Schizosaccharomyces pombe Probable isocitrate dehydrogenase [NADP], mitochondrial (idp1) [O14254]

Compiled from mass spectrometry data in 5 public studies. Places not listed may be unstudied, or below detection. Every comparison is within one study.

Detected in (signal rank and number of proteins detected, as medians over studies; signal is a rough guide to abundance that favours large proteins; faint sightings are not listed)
cultured cells; no. 180 of 1800 (4 studies, 60 to 330)

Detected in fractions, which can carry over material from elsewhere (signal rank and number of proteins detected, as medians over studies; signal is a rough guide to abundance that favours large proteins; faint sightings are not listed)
cultured cells, culture medium; no. 600 of 2800 (1 study)

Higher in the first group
culture medium of Schizosaccharomyces pombe cells grown in defined synthetic medium for 12 h | phosphate starvation for 12 h vs phosphate-replete medium | 2.4x (n=3)